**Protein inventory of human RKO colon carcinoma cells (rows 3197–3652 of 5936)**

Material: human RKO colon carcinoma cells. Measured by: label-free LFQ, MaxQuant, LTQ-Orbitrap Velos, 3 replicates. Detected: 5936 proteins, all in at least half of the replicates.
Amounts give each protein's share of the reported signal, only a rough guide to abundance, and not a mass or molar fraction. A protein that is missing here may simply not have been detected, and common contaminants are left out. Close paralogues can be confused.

STAT6: 42 ppm; PGM2L1: 42 ppm; MBD2: 42 ppm; GNB1L: 41 ppm; SELENOM: 41 ppm; KIF2A: 41 ppm; FBXO7: 41 ppm; CAST: 41 ppm; FOCAD: 41 ppm; HAUS6: 41 ppm; METTL2B: 41 ppm; GAS2: 41 ppm; MTCL1: 41 ppm; HOOK3: 41 ppm.
ZC3HAV1L: 41 ppm; LDLR: 41 ppm; BCL2L1: 41 ppm; HEBP2: 41 ppm; SORBS3: 41 ppm; DMAP1: 41 ppm; CLCC1: 41 ppm; NUP43: 41 ppm; PFN2: 41 ppm; ATG2A: 41 ppm; OSBPL11: 41 ppm; LLGL1: 41 ppm; C6orf120: 41 ppm; NFS1: 41 ppm.
YOD1: 41 ppm; TEAD1: 41 ppm; ILK: 41 ppm; ANAPC7: 41 ppm; MRPL53: 41 ppm; PHKG2: 41 ppm; CHD3: 41 ppm; THG1L: 41 ppm; USP8: 41 ppm; TOX4: 41 ppm; DLGAP4: 41 ppm; YJU2: 41 ppm; ANKRD44: 41 ppm; RBM45: 40 ppm.
USP19: 40 ppm; HEATR6: 40 ppm; DAGLB: 40 ppm; BLM: 40 ppm; YRDC: 40 ppm; MYO18A: 40 ppm; GTF3C2: 40 ppm; SLC12A9: 40 ppm; KNTC1: 40 ppm; NSMAF: 40 ppm; TACO1: 40 ppm; VPS39: 40 ppm; RTN3: 40 ppm; POLR3E: 40 ppm.
DUS3L: 40 ppm; CNOT3: 40 ppm; RPUSD2: 40 ppm; MT-ND1: 40 ppm; TMEM38B: 40 ppm; GALM: 40 ppm; UBE2G2: 40 ppm; ANKRD50: 40 ppm; TUFT1: 40 ppm; TAF9: 40 ppm; PLCG2: 40 ppm; ADAM17: 40 ppm; RASA3: 40 ppm; GNS: 40 ppm.
GPD1L: 40 ppm; IVNS1ABP: 40 ppm; PLEKHF1: 40 ppm; MTMR2: 40 ppm; ZFR: 40 ppm; SGF29: 40 ppm; RMND1: 40 ppm; KDM5C: 40 ppm; ARID1B: 40 ppm; TRADD: 40 ppm; DPP7: 40 ppm; TAP1: 39 ppm; ATP11B: 39 ppm; UBAC1: 39 ppm.
FOSB: 39 ppm; SCFD2: 39 ppm; IREB2: 39 ppm; BRI3BP: 39 ppm; UBL4A: 39 ppm; WTAP: 39 ppm; NFAT5: 39 ppm; PALD1: 39 ppm; SMN1: 39 ppm; BPTF: 39 ppm; HEATR5B: 39 ppm; ELP3: 39 ppm; UBE2R2: 39 ppm; ZYG11B: 39 ppm.
YES1: 39 ppm; CCDC88A: 39 ppm; ZFPL1: 39 ppm; CLK4: 39 ppm; NPTN: 39 ppm; RELCH: 39 ppm; MAPK13: 39 ppm; SRSF3: 39 ppm; TRIM14: 39 ppm; RAB18: 39 ppm; NUDT4: 39 ppm; CD59: 39 ppm; WASF2: 39 ppm; TSC22D2: 39 ppm.
INTS11: 39 ppm; PCYT2: 39 ppm; GOLIM4: 39 ppm; MC1R: 39 ppm; METTL13: 39 ppm; PCM1: 38 ppm; ALKBH5: 38 ppm; TRIM21: 38 ppm; BCKDHB: 38 ppm; TSPO: 38 ppm; PAXBP1: 38 ppm; AACS: 38 ppm; CTNNAL1: 38 ppm; KAT7: 38 ppm.
DGAT1: 38 ppm; CAMK2G: 38 ppm; ANAPC4: 38 ppm; ASRGL1: 38 ppm; GNB2: 38 ppm; AURKA: 38 ppm; KIF13B: 38 ppm; DHTKD1: 38 ppm; CCNK: 38 ppm; GON7: 38 ppm; MYBL2: 38 ppm; PSMB9: 38 ppm; RBBP5: 38 ppm; CHM: 38 ppm.
NT5DC2: 38 ppm; C9J8D9: 38 ppm; ZSWIM8: 38 ppm; YTHDC2: 38 ppm; ZFYVE16: 38 ppm; HLCS: 38 ppm; SRR: 38 ppm; NDUFAF6: 38 ppm; MYADM: 38 ppm; POLD1: 38 ppm; SUN1: 38 ppm; IRF5: 38 ppm; PAK4: 38 ppm; WDCP: 38 ppm.
PHKB: 38 ppm; WBP4: 38 ppm; STK38: 37 ppm; DNPH1: 37 ppm; VPS50: 37 ppm; ZWILCH: 37 ppm; PIP5K1A: 37 ppm; SFSWAP: 37 ppm; SFXN2: 37 ppm; FBXL20: 37 ppm; RCOR1: 37 ppm; XIAP: 37 ppm; MTMR6: 37 ppm; SMG5: 37 ppm.
TOLLIP: 37 ppm; GPHN: 37 ppm; HACL1: 37 ppm; FHL3: 37 ppm; TBC1D5: 37 ppm; SLC12A4: 37 ppm; TMA7: 37 ppm; TSEN54: 37 ppm; ATL2: 37 ppm; SQLE: 37 ppm; PPCS: 37 ppm; BCKDHA: 37 ppm; RALB: 37 ppm; SEC61A1: 37 ppm.
CINP: 37 ppm; MED1: 37 ppm; NSA2: 37 ppm; MORC2: 37 ppm; ING1: 37 ppm; NDUFB3: 37 ppm; SPG11: 37 ppm; PPP2R1B: 37 ppm; PDCD2: 37 ppm; OXR1: 37 ppm; BCAP29: 37 ppm; COQ8B: 37 ppm; PDXP: 37 ppm; SCAMP1: 37 ppm.
MED17: 36 ppm; PBK: 36 ppm; PGPEP1: 36 ppm; MSI2: 36 ppm; FAM169A: 36 ppm; CPT1A: 36 ppm; ZC3H11A: 36 ppm; PDCD2L: 36 ppm; DOCK6: 36 ppm; DPH5: 36 ppm; NDUFB7: 36 ppm; CRNKL1: 36 ppm; IQGAP3: 36 ppm; PRNP: 36 ppm.
PPCDC: 36 ppm; TSEN15: 36 ppm; NUP42: 36 ppm; CPNE2: 36 ppm; LNPEP: 36 ppm; ATP5MJ: 36 ppm; PPM1B: 36 ppm; ATP6V1D: 36 ppm; GPX1: 36 ppm; ERI3: 36 ppm; PIK3CA: 36 ppm; MT-CO1: 36 ppm; BRAP: 36 ppm; ADAM10: 36 ppm.
ARHGEF28: 36 ppm; MAPK14: 36 ppm; THTPA: 36 ppm; LSM7: 36 ppm; HIP1: 36 ppm; METTL5: 36 ppm; SPECC1L: 36 ppm; LSM14A: 36 ppm; PLCB3: 36 ppm; EXOC3: 35 ppm; HERC4: 35 ppm; TERF2: 35 ppm; ENY2: 35 ppm; TAF6L: 35 ppm.
ATP6AP2: 35 ppm; PRKAG2: 35 ppm; ARID4B: 35 ppm; INPP1: 35 ppm; SKIC3: 35 ppm; C1orf50: 35 ppm; C5orf22: 35 ppm; FIBP: 35 ppm; LEO1: 35 ppm; RALGAPB: 35 ppm; POLA2: 35 ppm; GATB: 35 ppm; NUDCD3: 35 ppm; TTC1: 35 ppm.
ATP2B4: 35 ppm; GGA3: 35 ppm; FOXK2: 35 ppm; INTS7: 35 ppm; COX7C: 35 ppm; SAFB2: 35 ppm; LUZP1: 35 ppm; SCAMP2: 35 ppm; S100A10: 35 ppm; NOLC1: 35 ppm; HAUS7: 35 ppm; STXBP3: 35 ppm; YTHDF2: 35 ppm; SLC5A6: 35 ppm.
APOOL: 35 ppm; AFDN: 35 ppm; MRPS33: 35 ppm; SLC25A25: 34 ppm; COG8: 34 ppm; HINT2: 34 ppm; FERMT2: 34 ppm; PKN3: 34 ppm; MED10: 34 ppm; PNPLA8: 34 ppm; SARM1: 34 ppm; HAUS1: 34 ppm; TMEM205: 34 ppm; GADD45GIP1: 34 ppm.
ACAD8: 34 ppm; B4DN31 (Chitinase domain-containing protein 1): 34 ppm; RNF169: 34 ppm; MIOS: 34 ppm; RABGEF1: 34 ppm; XYLB: 34 ppm; MICAL1: 34 ppm; NEK9: 34 ppm; GPN1: 34 ppm; IKBIP: 34 ppm; CLCN3: 34 ppm; PEX3: 34 ppm; PRPF18: 34 ppm; TBC1D2: 34 ppm.
CENPF: 34 ppm; CTDP1: 34 ppm; ZNHIT6: 34 ppm; NDRG1: 34 ppm; SNX4: 34 ppm; AFG2B: 34 ppm; SPCS3: 34 ppm; DNAAF5: 34 ppm; PRORP: 34 ppm; PARP14: 34 ppm; WIZ: 33 ppm; BAZ2A: 33 ppm; NBN: 33 ppm; DPF2: 33 ppm.
CCDC93: 33 ppm; ZNF318: 33 ppm; LCLAT1: 33 ppm; MAGT1: 33 ppm; CORO2B: 33 ppm; FAM162A: 33 ppm; INTS9: 33 ppm; TDRD7: 33 ppm; MIF4GD: 33 ppm; RPP38: 33 ppm; NANP: 33 ppm; FAHD2A/FAHD2B: 33 ppm; CGGBP1: 33 ppm; HCCS: 33 ppm.
KIF3A: 33 ppm; CIP2A: 33 ppm; GATD1: 33 ppm; FAM114A1: 33 ppm; WRAP53: 33 ppm; NAA30: 33 ppm; PCF11: 33 ppm; MTX2: 33 ppm; MRPL21: 33 ppm; C3orf26: 33 ppm; ALG5: 33 ppm; CDC42BPB: 33 ppm; PHKA1: 33 ppm; DENND4C: 32 ppm.
DIS3L: 32 ppm; DOCK4: 32 ppm; CARS2: 32 ppm; CASK: 32 ppm; SUFU: 32 ppm; MRPL42: 32 ppm; RBMXL1: 32 ppm; SYNRG: 32 ppm; ZHX1: 32 ppm; GLYR1: 32 ppm; PRKAR1A: 32 ppm; HPF1: 32 ppm; RNF25: 32 ppm; ZNF598: 32 ppm.
TRAPPC2L: 32 ppm; MICALL1: 32 ppm; SNAP23: 32 ppm; MTRF1L: 32 ppm; ELL2: 32 ppm; SNRNP27: 32 ppm; APAF1: 32 ppm; BIRC2: 32 ppm; PIK3C3: 32 ppm; GMFB: 32 ppm; PREPL: 32 ppm; NDUFA6: 32 ppm; ZNF451: 32 ppm; CAMSAP3: 32 ppm.
GPKOW: 32 ppm; CNOT10: 32 ppm; H1-10: 32 ppm; HZGJ: 32 ppm; MOB2: 31 ppm; DOHH: 31 ppm; ZBTB21: 31 ppm; SLTM: 31 ppm; PPP2R5E: 31 ppm; CTU1: 31 ppm; PMVK: 31 ppm; INTS2: 31 ppm; GATAD2A: 31 ppm; KIAA2013: 31 ppm.
CDK7: 31 ppm; MCU: 31 ppm; HAX1: 31 ppm; UBE2L6: 31 ppm; TPX2: 31 ppm; DGKE: 31 ppm; FTSJ1: 31 ppm; TTC5: 31 ppm; ANAPC10: 31 ppm; AGPAT5: 31 ppm; POLB: 31 ppm; SIRT3: 31 ppm; PALM2AKAP2: 31 ppm; MTRES1: 31 ppm.
ATRX: 31 ppm; PDLIM5: 31 ppm; DHCR7: 31 ppm; PGGT1B: 31 ppm; COMMD10: 31 ppm; ATAD2: 31 ppm; R3HCC1: 31 ppm; FANCD2: 31 ppm; PRRC2B: 31 ppm; RELA: 31 ppm; PYCR3: 31 ppm; MAFF: 30 ppm; GCC2: 30 ppm; ATP2B1: 30 ppm.
ABR: 30 ppm; ATG5: 30 ppm; ETS1: 30 ppm; POLR1D: 30 ppm; DKFZp434J046: 30 ppm; TXNRD2: 30 ppm; ATP11C: 30 ppm; TERF2IP: 30 ppm; NMNAT1: 30 ppm; CYTB: 30 ppm; YBEY: 30 ppm; ARFIP1: 30 ppm; LYSMD2: 30 ppm; SHCBP1: 30 ppm.
NOL7: 30 ppm; CRYZL1: 30 ppm; PTPN9: 30 ppm; HDGFL2: 30 ppm; ERGIC3: 30 ppm; ARFGAP1: 30 ppm; GATAD2B: 30 ppm; CHCHD6: 30 ppm; CFDP1: 30 ppm; LAPTM4A: 30 ppm; SLC12A2: 30 ppm; COX14: 30 ppm; LIG1: 30 ppm; ERG28: 30 ppm.
HINT3: 30 ppm; INTS13: 30 ppm; WDR59: 30 ppm; RBBP6: 30 ppm; GLA: 30 ppm; GPATCH4: 30 ppm; ACBD5: 30 ppm; SPAG9: 29 ppm; IFITM3: 29 ppm; CEP250: 29 ppm; NDUFB4: 29 ppm; MRPL9: 29 ppm; NAPG: 29 ppm; CHMP7: 29 ppm.
EXTL2: 29 ppm; GTF2H3: 29 ppm; TMED1: 29 ppm; CHKA: 29 ppm; ARHGAP18: 29 ppm; TEFM: 29 ppm; NUCKS1: 29 ppm; XRCC1: 29 ppm.